== Tb927.9.8350, Flagellum attachment zone protein 27, Trypanosoma brucei [Tb927.9.8350:mRNA-p1] ==

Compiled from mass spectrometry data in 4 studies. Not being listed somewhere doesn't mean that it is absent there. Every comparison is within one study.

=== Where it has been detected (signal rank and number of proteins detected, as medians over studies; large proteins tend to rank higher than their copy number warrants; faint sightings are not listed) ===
cultured cells — #1600 of 3600 (3 studies, 1100 to 2300)
bloodstream form — #1800 of 3900 (1 study)

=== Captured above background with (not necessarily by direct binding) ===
CARP3-BirA* proximity labelling vs control, in streptavidin pull-downs from Trypanosoma brucei bloodstream forms: quantified only in CARP3-BirA* (n=3)